**eIF1, Eukaryotic translation initiation factor eIF1, Drosophila melanogaster [Q9VZS3]**

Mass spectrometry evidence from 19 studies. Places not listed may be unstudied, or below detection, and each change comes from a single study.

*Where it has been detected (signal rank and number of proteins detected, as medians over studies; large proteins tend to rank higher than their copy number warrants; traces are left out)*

S2R+ cells — no. 420 of 4200 (1 study)
prepupa — no. 580 of 6900 (1 study)
larva — no. 620 of 5100 (2 studies, 510 to 730)
S2 cells (Drosophila melanogaster with Cricket paralysis virus) — no. 340 of 1400 (1 study)
S2 cells — no. 360 of 1400 (1 study)
embryo — no. 390 of 1600 (1 study)
preblastoderm embryo extract — no. 520 of 2500 (1 study)
testis — no. 1300 of 5700 (1 study)
whole body — no. 1200 of 4900 (2 studies, 640 to 1900)
flight muscle — no. 1000 of 2200 (1 study)
midgut — no. 1200 of 2400 (1 study)
head — no. 1700 of 4600 (4 studies, 690 to 2800)

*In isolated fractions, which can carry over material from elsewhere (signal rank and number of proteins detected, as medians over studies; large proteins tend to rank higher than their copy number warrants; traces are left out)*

L2-4 cells, chromatin — no. 280 of 3400 (1 study)
ovarian somatic cells, chromatin — no. 130 of 690 (1 study)
L2-4 cells, final pellet — no. 400 of 3300 (1 study)
L2-4 cells, soluble nuclear extract — no. 430 of 3800 (1 study)
L2-4 cells, membranes — no. 580 of 3900 (1 study)
L2-4 cells, cytoplasm — no. 570 of 3300 (1 study)
embryo, nucleus — no. 1000 of 3600 (1 study)
Kc167 cells, nucleus — no. 1000 of 3600 (1 study)

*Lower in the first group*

chromatin-enriched fraction of Drosophila ovarian somatic cells (OSCs); Piwi knockdown vs EGFP control knockdown: 1.7× (n=3)

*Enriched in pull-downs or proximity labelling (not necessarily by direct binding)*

anti-FLAG pull-downs from Drosophila melanogaster S2 cells; Flag-Blanks pull-down vs untagged parental cells: quantified only in Flag-Blanks (n=3)